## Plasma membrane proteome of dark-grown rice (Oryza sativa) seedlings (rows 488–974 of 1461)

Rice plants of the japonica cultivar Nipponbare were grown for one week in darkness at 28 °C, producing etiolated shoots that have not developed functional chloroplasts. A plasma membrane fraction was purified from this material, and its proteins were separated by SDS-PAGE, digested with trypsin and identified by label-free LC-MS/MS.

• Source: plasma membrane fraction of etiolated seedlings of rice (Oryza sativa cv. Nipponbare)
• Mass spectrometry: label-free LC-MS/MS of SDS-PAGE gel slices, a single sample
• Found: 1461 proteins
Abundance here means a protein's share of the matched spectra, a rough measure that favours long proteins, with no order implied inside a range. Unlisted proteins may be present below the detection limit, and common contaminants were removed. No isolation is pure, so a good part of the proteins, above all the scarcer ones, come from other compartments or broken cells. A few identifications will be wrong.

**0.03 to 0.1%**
id	protein name
A0A0E0FF65	Leucine-rich repeat-containing N-terminal plant-type domain-containing protein
A0A0E0FKR0	Amino acid permease/ SLC12A domain-containing protein
A0A0E0FNE8	LEA_2 domain-containing protein
A0A0E0FPD5	Amino acid permease
A0A0E0FQG9	UBIQUITIN_CONJUGAT_2 domain-containing protein
A0A0E0FQY3	Peroxiredoxin
A0A0E0FR75	60S ribosomal protein L37a
A0A0E0FRH6	Protein kinase domain-containing protein
A0A0E0FSI0	MDR-like ABC transporter
A0A0E0FTZ3	Catalase
A0A0E0FUW2	Protein MOR1
A0A0E0G138	ATP synthase subunit alpha
A0A0E0G262	Protein kinase domain-containing protein
A0A0E0G433	Peroxidase
A0A0E0G595	Bidirectional sugar transporter SWEET
A0A0E0G607	MHD domain-containing protein
A0A0E0GA06	F-box domain-containing protein
A0A0E0GCD6	Mitochondrial phosphate transporter
A0A0E0GDS7	AAA domain-containing protein
A0A0E0GE00	CYTOSOL_AP domain-containing protein
A0A0E0GG49	Protein kinase domain-containing protein
A0A0E0GGD2	LysM domain-containing protein
A0A0E0GLD0	Armadillo repeat-containing domain-containing protein
A0A0E0GU94	NPH3 domain-containing protein
A0A0E0GWA8	GTP-binding protein
A0A0E0GWB1	Water stress and hypersensitive response domain-containing protein
A0A0E0GWR2	Phosphoglycerate kinase
A0A0E0H079	Potassium transporter
A0A0E0H2B2	PCI domain-containing protein
A0A0E0H2M9	Cytochrome b561 and DOMON domain-containing protein
A0A0E0H431	Glutathione peroxidase
A0A0E0H5V1	Coatomer subunit epsilon
A0A0E0H5W0	UDP-N-acetylglucosamine pyrophosphorylase
A0A0E0H6H0	Uncharacterized protein
A0A0E0H9A1	Serine/threonine-protein phosphatase
A0A0E0H9P6	TRASH domain-containing protein
A0A0E0HBX9	Ras-related protein RGP2
A0A0E0HHC3	Uncharacterized protein
A0A0E0HHI0	Uncharacterized protein
A0A0E0HI36	U-box domain-containing protein
A0A0E0HIK0	Peptidase A1 domain-containing protein
A0A0E0HJW3	X8 domain-containing protein
A0A0E0HPY7	AAA domain-containing protein
A0A0E0HTV5	Protein kinase domain-containing protein
A0A0E0I1K2	ABC transporter domain-containing protein
A0A0E0I1W2	X8 domain-containing protein
A0A0E0I2D4	DAGKc domain-containing protein
A0A0E0I2F0	SEC7 domain-containing protein
A0A0E0I2P6	Importin N-terminal domain-containing protein
A0A0E0I378	Eukaryotic translation initiation factor 5A
A0A0E0I3L6	EF1_GNE domain-containing protein
A0A0E0I4B5	AAI domain-containing protein
A0A0E0I5Y7	Aldedh domain-containing protein
A0A0E0I7C4	MSP domain-containing protein
A0A0E0I9H5	Uncharacterized protein
A0A0E0IAA7	Ribosomal_L7Ae domain-containing protein
A0A0E0IB78	ABC transporter domain-containing protein
A0A0E0IE01	FAS1 domain-containing protein
A0A0E0IEZ0	Ribosomal protein L22
A0A0E0IFE9	RHOMBOID-like protein
A0A0E0IHV1	ABC transporter domain-containing protein
A0A0E0IIA4	Chorismate_bind domain-containing protein
A0A0E0IKD5	Uncharacterized protein
A0A0E0IL31	Uncharacterized protein
A0A0E0IM86	GRAM domain-containing protein
A0A0E0IM98	Protein kinase domain-containing protein
A0A0E0IMW6	PLCXc domain-containing protein
A0A0E0IT22	Phosphoinositide phospholipase C
A0A0E0IT83	Cellulose synthase
A0A0E0ITA5	Tubulin beta chain
A0A0E0IUW5	Cytochrome b5 heme-binding domain-containing protein
A0A0E0IVU4	Protein kinase domain-containing protein
A0A0E0IWL0	60S ribosomal protein L27
A0A0E0IWU3	Plant intracellular Ras-group-related LRR protein 5
A0A0E0IXN2	40S ribosomal protein S16
A0A0E0IYA5	Tetraspanin-2
A0A0E0J487	Patatin
A0A0E0J9V4	AA_TRNA_LIGASE_II domain-containing protein
A0A0E0J9Z6	Alpha-dioxygenase 1
A0A345YV75	Ascobate peroxidase
A8QXH7	Putative chaperonin 60 beta
ABCG37	ABC transporter G family member 37
ADF4	Actin-depolymerizing factor 4
B7EK19	cDNA clone:J023117F24, full insert sequence
cip1	60S ribosomal protein L13
CML7	Probable calcium-binding protein CML7
CPR1	NADPH--cytochrome P450 reductase 1
CYP74A4	Allene oxide synthase 4
DHAR1	Probable glutathione S-transferase DHAR1, cytosolic
GBP	GTP-binding protein
GLYI-11	Lactoylglutathione lyase
GPA1	Guanine nucleotide-binding protein alpha-1 subunit
H0814G11.12	H0814G11.12 protein
H2B.10	Histone H2B.10
LOC_Os03g04750	60S ribosomal protein L21, putative, expressed
LOC_Os03g05740	Os03g0151900 protein
LOC_Os03g11410	Mitochondrial processing peptidase beta subunit, mitochondrial, putative, expressed
LOC_Os03g14450	Enolase 2, putative, expressed
LOC_Os03g14900	NB-ARC domain containing protein, expressed
LOC_Os03g19990	Os03g0314500 protein
LOC_Os03g21540	Os03g0333200 protein
LOC_Os03g42220	Os03g0619400 protein
LOC_Os03g57340	DnaJ protein, putative, expressed
LOC_Os03g59740	ADP-ribosylation factor
LOC_Os10g25090	Leucine-rich repeat transmembrane protein kinase, putative, expressed
LOC_Os10g41410	Nucleoside diphosphate kinase
LOC_Os10g41960	Eukaryotic translation initiation factor 3 subunit B
LOC_Os10g42820	Early-responsive to dehydration protein, putative, expressed
LOC_Os10g42940	ADP-ribosylation factor, putative, expressed
LOC_Os11g08300	Aldehyde dehydrogenase
LOC_Os11g32240	Cytochrome P450 51, putative, expressed
LOC_Os11g35400	AMP-binding enzyme family protein, expressed
LOC_Os11g41900	1-acyl-sn-glycerol-3-phosphate acyltransferase PLS1, putative, expressed
LOC_Os12g06810	Os12g0165000 protein
LOC_Os12g08760	Carboxyvinyl-carboxyphosphonate phosphorylmutase, putative, expressed
LOC_Os12g37560	Phosphoinositide phospholipase C
LOC_Os12g38150	Os12g0569300 protein
MPK12	Mitogen-activated protein kinase 12
NSHB2	Anaerobic nitrite reductase NSHB2
OJ1119_A01.6	Putative 60S ribosomal protein L28
OJ1191_A10.119	Peptidylprolyl isomerase
OJ1579_G03.1	Putative cytochrome P450
OJ2056_H01.22-1	Putative 60S ribosomal protein L31
orf25	ATP synthase protein MI25
Os01g0128400	Os01g0128400 protein
Os01g0133900	Os01g0133900 protein
Os01g0195400	Os01g0195400 protein
Os01g0210600	Os01g0210600 protein
Os01g0227300	Os01g0227300 protein
Os01g0335700	Os01g0335700 protein
Os01g0673600	Os01g0673600 protein
Os01g0710700	Phospholipase A1-II 5
Os01g0756600	Os01g0756600 protein
Os01g0764000	Glutathione S-transferase 2
Os01g0851700	Alpha-1,4 glucan phosphorylase
Os01g0964133	Os01g0964133 protein
Os02g0244700	Os02g0244700 protein
Os02g0308800	Os02g0308800 protein
Os02g0478700	40S ribosomal protein S27
Os02g0554300	Inositol 5-phosphatase 3-like protein
Os02g0622400	Glycolipid transfer protein-like
Os02g0753800	Annexin
Os02g0785800	Os02g0785800 protein
Os03g0167100	Os03g0167100 protein
Os03g0196400	CASP-like protein
Os03g0776000	Glucose-6-phosphate isomerase, cytosolic A
Os04g0244800	OSJNBa0091C12.3 protein
Os04g0509600	Ammonium transporter
Os04g0551800	OSJNBa0010H02.6 protein
Os04g0574200	OSJNBa0019K04.16 protein
Os04g0619400	OSJNBa0058K23.11 protein
Os04g0670000	Reticulon-like protein
Os05g0100800	Os05g0100800 protein
Os05g0121000	Os05g0121000 protein
Os05g0147400	Chaperonin protein
Os05g0208000	Os05g0208000 protein
Os05g0317200	Long chain acyl-CoA synthetase
Os05g0373700	Nascent polypeptide associated complex alpha chain
Os05g0445500	Os05g0445500 protein
Os05g0447000	Os05g0447000 protein
Os05g0543700	Os05g0543700 protein
Os05g0577700	Os05g0577700 protein
Os06g0177100	Proteasome subunit alpha type-4-3
Os06g0179500	Os06g0179500 protein
Os06g0503400	Reticulon-like protein
Os06g0571400	Elongation factor 1-gamma 3
Os06g0665000	ALA-interacting subunit
Os06g0687800	Os06g0687800 protein
Os06g0731800	Clathrin light chain 2
Os07g0151200	Os07g0151200 protein
Os07g0200000	Os07g0200000 protein
Os07g0201100	Coatomer subunit gamma-2
Os07g0558800	Os07g0558800 protein
Os08g0482700	Os08g0482700 protein
Os08g0500300	Probable protein phosphatase 2C 66
Os09g0570300	Os09g0570300 protein
Os11g0189600	Parkeol synthase
Os12g0117800	Os12g0117800 protein
Os12g0119800	Os12g0119800 protein
OSIGBa0153E02-OSIGBa0093I20.15	OSIGBa0153E02-OSIGBa0093I20.15 protein
OsI_00687	Uncharacterized protein
OsI_00855	AA_permease_C domain-containing protein
OsI_01097	Flagellin
OsI_02873	Uncharacterized protein
OsI_03200	FAS1 domain-containing protein
OsI_04340	Histone H4
OsI_04557	Uncharacterized protein
OsI_06059	Ribosomal_L18e/L15P domain-containing protein
OsI_06397	CASP-like protein 2D1
OsI_07318	Protein kinase domain-containing protein
OsI_08819	Uncharacterized protein
OsI_09450	Aldo_ket_red domain-containing protein
OsI_10996	NAD(P)-bd_dom domain-containing protein
OsI_11197	PPM-type phosphatase domain-containing protein
OsI_11506	Ribosomal_L18e/L15P domain-containing protein
OsI_11522	Uncharacterized protein
OsI_11742	t-SNARE coiled-coil homology domain-containing protein
OsI_12812	Serine/threonine-protein phosphatase
OsI_13132	Proteasome subunit beta
OsI_13523	Str_synth domain-containing protein
OsI_13808	t-SNARE coiled-coil homology domain-containing protein
OsI_14218	Uncharacterized protein
OsI_16063	Signal peptidase complex subunit 2
OsI_16110	PPM-type phosphatase domain-containing protein
OsI_16279	60S ribosomal protein L6
OsI_16991	SSD domain-containing protein
OsI_17031	DUF4005 domain-containing protein
OsI_18064	Uncharacterized protein
OsI_18108	Eukaryotic translation initiation factor 3 subunit F
OsI_18377	Uncharacterized protein
OsI_19205	Eukaryotic translation initiation factor 3 subunit I
OsI_19258	Endoplasmic reticulum transmembrane protein
OsI_19411	MHD domain-containing protein
OsI_20525	Secretory carrier-associated membrane protein
OsI_22369	dynamin GTPase
OsI_23266	T-complex protein 1 subunit gamma
OsI_23870	Proteasome subunit beta
OsI_26146	SH3 domain-containing protein
OsI_26352	Uncharacterized protein
OsI_26984	GOLD domain-containing protein
OsI_27571	Protein kinase domain-containing protein
OsI_28440	Uncharacterized protein
OsI_29707	Uncharacterized protein
OsI_29955	Cytochrome b561 domain-containing protein
OsI_31573	Formate--tetrahydrofolate ligase
OsI_32096	Uncharacterized protein
OsI_32928	V-type proton ATPase subunit a
OsI_38468	40S ribosomal protein S29
OSJNBa0032E21.14	Putative oligopeptide transporter protein
OSJNBa0053E01.12	Uncharacterized protein
OSJNBa0058E19.13	Dehydration stress-induced protein
OSJNBa0070C17.20	OSJNBa0070C17.20 protein
OSJNBb0027B08.16	Os03g0830500 protein
OSJNBb0041B22.109	Receptor-like serine/threonine-protein kinase
OSJNBb0060J21.19	Glucan endo-1,3-beta-glucosidase 5, putative, expressed
OSJNBb0078C13.14	Putative vacuolar sorting receptor protein
OsJ_02315	UDENN domain-containing protein
OsJ_03530	Aspartate aminotransferase
OsJ_05217	TPR_REGION domain-containing protein
OsJ_07538	TOG domain-containing protein
OsJ_08019	Oligopeptide transporter 4
OsJ_08115	Heat shock 70 kDa protein 17
OsJ_08153	Clu domain-containing protein
OsJ_10127	SEC7 domain-containing protein
OsJ_10651	Protein kinase domain-containing protein
OsJ_12383	TOG domain-containing protein
OsJ_12869	Expressed protein
OsJ_17462	LEA_2 domain-containing protein
OsJ_17831	Protein kinase domain-containing protein
OsJ_18245	NAD(P)-bd_dom domain-containing protein
OsJ_18874	Pyruvate decarboxylase
OsJ_19735	RNA polymerase sigma factor
OsJ_20099	Coatomer subunit beta'
OsJ_21705	T-complex protein 1 subunit epsilon
OsJ_22372	Putative heat-shock protein
OsJ_22426	T-complex protein 1 subunit eta
OsJ_23522	Dolichyl-diphosphooligosaccharide--protein glycosyltransferase 48 kDa subunit
OsJ_24768	Protein kinase domain-containing protein
OsJ_24930	eRF1_1 domain-containing protein
OsJ_25875	Protein kinase domain-containing protein
OsJ_27983	J domain-containing protein
OsJ_28236	Transmembrane 9 superfamily member
OsJ_28274	60S ribosomal export protein NMD3
OsJ_29909	Uncharacterized protein
OsJ_33541	Protein kinase domain-containing protein
OsJ_35559	AP complex subunit sigma
OsJ_36127	ubiquitinyl hydrolase 1
OsPBE1	Proteasome subunit beta
OsRPN12	26S proteasome regulatory particle non-ATPase subunit12
OsRpt6	26S proteasome ATPase subunit Rpt6
P0019E03.14-1	Membrane protein-like
P0022F10.15-1	Malic enzyme
P0028E10.22	Hydrolase-like protein
P0030H06.103-1	COP1-interacting protein 7 (CIP7)-like protein
P0045D08.119	Putative C2 domain-containing protein
P0410E11.122	Pyrophosphate--fructose 6-phosphate 1-phosphotransferase subunit alpha
P0460C04.27-1	Os01g0833800 protein
P0480E02.19-2	Putative ribosomal protein L26
P0503D09.101	Os07g0645300 protein
P0504A05.5	Calcium-transporting ATPase
P0524G08.123	Trafficking protein particle complex subunit
P0541H01.1	Putative beta 1,3 glucan synthase
P0560B06.11	Os01g0367700 protein
P0583G08.19-1	Os01g0171000 protein
P0592C06.125	Eukaryotic translation initiation factor 3 subunit E
P0681F05.108-1	Xyloglucan endotransglucosylase/hydrolase
P0681F05.132	Os07g0531500 protein
PAG1	Proteasome subunit alpha type-3
PDIL5-2	Protein disulfide isomerase-like 5-2
PP2A1	Serine/threonine-protein phosphatase PP2A-1 catalytic subunit
PSD2	Phosphatidylserine decarboxylase proenzyme 2
RAC3	Rac-like GTP-binding protein 3
rbcL	Ribulose bisphosphate carboxylase large chain
RCS1	Cysteine synthase
RT	Endoglucanase
SAM1	S-adenosylmethionine synthase 1
SCAMP5	Secretory carrier-associated membrane protein 5
SIK1	LRR receptor-like serine/threonine-protein kinase SIK1
SUT1	Sucrose transport protein SUT1
TIP1-1	Probable aquaporin TIP1-1
TON1	Tonneau 1
TUBB2	Tubulin beta-2 chain
YSL14	Probable metal-nicotianamine transporter YSL14

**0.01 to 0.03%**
id	description
A0A0E0FJ72	Uncharacterized protein
A0A0E0FK08	Ribosomal_L7Ae domain-containing protein
A0A0E0FLA2	protein disulfide-isomerase
A0A0E0FPT9	Protein kinase domain-containing protein
A0A0E0FS73	Ras-related protein Rab7
A0A0E0FSG7	4-hydroxy-4-methyl-2-oxoglutarate aldolase
A0A0E0FV05	Protein kinase domain-containing protein
A0A0E0FVL6	Uncharacterized protein
A0A0E0FVX2	Aa_trans domain-containing protein
A0A0E0FZQ3	Protein disulfide-isomerase
A0A0E0G5F1	FAS1 domain-containing protein
A0A0E0GGF5	Methyltransferase
A0A0E0GHU8	Protein kinase domain-containing protein
A0A0E0GIE5	Mitochondrial outer membrane protein porin 5
A0A0E0GIN9	Uncharacterized protein
A0A0E0GIZ6	PCI domain-containing protein
A0A0E0GL95	CASP-like protein
A0A0E0GNZ9	DUF632 domain-containing protein
A0A0E0GYB4	MPN domain-containing protein
A0A0E0H645	MRP-like ABC transporter
A0A0E0H808	Soluble inorganic pyrophosphatase
A0A0E0HAJ7	Proteasome subunit beta
A0A0E0HD02	DUF538 family protein
A0A0E0HDU5	Aldehyde dehydrogenase
A0A0E0HDX9	RING-type E3 ubiquitin transferase
A0A0E0HGV9	Rac-like GTP-binding protein 2
A0A0E0HM73	Longin domain-containing protein
A0A0E0HPE0	Proteasome activator subunit 4
A0A0E0HQG0	S1-like domain-containing protein
A0A0E0HSD7	Protein kinase domain-containing protein
A0A0E0I3L3	VWFA domain-containing protein
A0A0E0I4V7	Uncharacterized GPI-anchored protein At5g19230-like domain-containing protein
A0A0E0I7D6	60S ribosomal protein L34
A0A0E0IE69	Protein kinase domain-containing protein
A0A0E0IEC9	N-acyl-aliphatic-L-amino acid amidohydrolase
A0A0E0IFC6	Protein NAP1
A0A0E0J1P5	SKP1-like protein
A0A0E0J230	Protein kinase domain-containing protein
A0A0E0JBN6	Nucleobase-ascorbate transporter 3
A0A0E0JBQ8	Protein transport protein Sec61 subunit beta
B1NY92	Sphingosine 1-phosphate lyase
B7E5F1	Carbonic anhydrase
B7ENG6	Translocon-associated protein subunit beta
CESA5	Probable cellulose synthase A catalytic subunit 5 [UDP-forming]
CESA9	Cellulose synthase A catalytic subunit 9 [UDP-forming]
CPK3	Calcium-dependent protein kinase 3
eIF-5A	Eukaryotic translation initiation factor 5A
HRL	HRL protein
ILL1	IAA-amino acid hydrolase ILR1-like 1
LOC_Os03g10370	Os03g0200800 protein
LOC_Os03g25440	Expressed protein
LOC_Os03g60090	Methylenetetrahydrofolate reductase
LOC_Os03g63400	Nascent polypeptide-associated complex subunit beta
LOC_Os10g36480	Expressed protein
LOC_Os11g06860	Expressed protein
LOC_Os11g07680	Dirigent protein
LOC_Os11g18050	POT family
LOC_Os11g24070	Non-specific lipid-transfer protein
LOC_Os12g32580	Expressed protein
LTP110-A	Non-specific lipid-transfer protein 3
NAP1;1	Nucleosome assembly protein 1;1
OJ1112_G06.34	Ankyrin repeat protein-like
OJ1113_G05.18-1	Lipase-like
OJ1212_C10.13	Eukaryotic translation initiation factor 3 subunit L
OJ1351_C05.119	Reticulon-like protein
OJ1656_E11.137	Os07g0175600 protein
OJ1715_A07.14	Putative ras-related protein
Os01g0103600	Probable 3-beta-hydroxysteroid-Delta(8),Delta(7)-isomerase
Os01g0238600	Os01g0238600 protein
Os01g0771900	Os01g0771900 protein
Os01g0878800	Os01g0878800 protein
Os01g0917700	Os01g0917700 protein
Os02g0128100	Os02g0128100 protein
Os02g0128600	Os02g0128600 protein
Os02g0189400	Os02g0189400 protein
Os02g0596500	Os02g0596500 protein
Os02g0753300	Os02g0753300 protein
Os03g0801600	Os03g0801600 protein
Os04g0137500	Os04g0137500 protein
Os04g0181100	OSJNBa0027O01.6 protein
Os04g0570500	Os04g0570500 protein
Os05g0140800	Os05g0140800 protein
Os05g0353400	Importin beta 1
Os05g0382900	Annexin
Os05g0508500	Thioredoxin
Os05g0516800	Os05g0516800 protein
Os06g0112400	Os06g0112400 protein
Os06g0136000	Os06g0136000 protein
Os06g0160100	Os06g0160100 protein
Os06g0163300	Os06g0163300 protein
Os06g0178900	Os06g0178900 protein
Os06g0297700	Os06g0297700 protein
Os06g0699900	26S proteasome non-ATPase regulatory subunit 2 homolog
Os07g0150200	40S ribosomal protein S12
Os07g0507000	Probable protein phosphatase 2C 62
Os07g0557100	Os07g0557100 protein
Os07g0608500	Os07g0608500 protein
Os07g0621300	Os07g0621300 protein
Os07g0638300	1-Cys peroxiredoxin A
Os07g0662500	Elongation factor 1-beta
Os07g0681100	Os07g0681100 protein
Os08g0137400	Os08g0137400 protein
Os08g0206900	Os08g0206900 protein
Os08g0224700	26S proteasome non-ATPase regulatory subunit 1 homolog
Os09g0308900	Os09g0308900 protein
Os09g0503100	Os09g0503100 protein
Os09g0508300	S-acyltransferase
Os09g0557800	Transmembrane 9 superfamily member
Os12g0624000	5-methyltetrahydropteroyltriglutamate--homocysteine methyltransferase 2
Os12g0640600	Os12g0640600 protein
OSIGBa0102D10.7	OSIGBa0102D10.7 protein
OSIGBa0132E09-OSIGBa0108L24.16	OSIGBa0132E09-OSIGBa0108L24.16 protein
OsI_01264	Transcription factor Pur-alpha 1
OsI_03730	Protein kinase domain-containing protein
OsI_05385	Cytochrome b5
OsI_06285	Alba domain-containing protein
OsI_06482	Actin-related protein 2/3 complex subunit 3
OsI_07926	Uncharacterized protein
OsI_08192	Proteasome subunit alpha type
OsI_08254	STI1 domain-containing protein
OsI_08568	TOM1-like protein 2
OsI_09981	WD_REPEATS_REGION domain-containing protein
OsI_10163	AAI domain-containing protein
OsI_11150	S1 motif domain-containing protein
OsI_11654	ER membrane protein complex subunit 4
OsI_13967	CCT-theta
OsI_14324	AvrRpt-cleavage domain-containing protein
OsI_18374	MDR-like ABC transporter
OsI_18532	Tubulin gamma chain
OsI_18533	Dihydrolipoyl dehydrogenase
OsI_18614	Thioredoxin
OsI_19345	Signal peptidase I
OsI_19576	Epimerase domain-containing protein
OsI_20315	PRA1 family protein
OsI_20670	Protein kinase domain-containing protein
OsI_21084	Malate dehydrogenase
OsI_22415	Fungal lipase-like domain-containing protein
OsI_22803	Uncharacterized protein
OsI_23353	40S ribosomal protein S24
OsI_23447	Uncharacterized protein
OsI_24575	Uncharacterized protein
OsI_24663	Protein kinase domain-containing protein
OsI_25843	Uncharacterized protein
OsI_26734	Sacchrp_dh_NADP domain-containing protein
OsI_27602	60S acidic ribosomal protein P1
OsI_28397	MHD domain-containing protein
OsI_29750	tricin synthase
OsI_30253	Glutaredoxin domain-containing protein
OsI_31699	Probable purine permease
OsI_34332	Cytochrome b5 heme-binding domain-containing protein
OsI_36735	ADP-ribosylation factor-like protein 5
OsI_37667	Tr-type G domain-containing protein
OsI_38703	DUF4149 domain-containing protein
OsI_38721	Uncharacterized protein
OsI_38931	Pribosyltran domain-containing protein
OSJNBb0036F07.20	Os03g0745200 protein
OSJNBb0070O09.3	Serine/threonine protein phosphatase 2A regulatory subunit
OsJ_00398	Uncharacterized protein
OsJ_04631	Uncharacterized protein
OsJ_08732	Transmembrane 9 superfamily member
OsJ_08790	ENTH domain-containing protein
OsJ_10255	SHSP domain-containing protein
OsJ_12325	UBIQUITIN_CONJUGAT_2 domain-containing protein
OsJ_21096	Abhydrolase_3 domain-containing protein
OsJ_23584	TRASH domain-containing protein
OsJ_24678	Uncharacterized protein
OsJ_28544	AvrRpt-cleavage domain-containing protein
OsJ_31927	Nascent polypeptide-associated complex subunit beta
OsJ_32247	Glutathione S-transferase
OsJ_33034	LEA_2 domain-containing protein
P0434B04.35-1	Os01g0150000 protein
P0582D05.112	Cold shock domain protein 2
P0623A10.9-1	Os06g0686400 protein
P0700A11.19	Os01g0588100 protein
PP2A2	Serine/threonine-protein phosphatase PP2A-2 catalytic subunit
Q84PD1	Serine/thronine protein kinase-like protein
RAC6	Rac-like GTP-binding protein 6
RCS3	Cysteine synthase
rmsod2	Superoxide dismutase
TRXH	Thioredoxin H1
UAM3	UDP-arabinopyranose mutase 3
UGD4	UDP-glucose 6-dehydrogenase 4
WRKY19	Transcription factor WRKY19
XIAO	Probable inactive leucine-rich repeat receptor kinase XIAO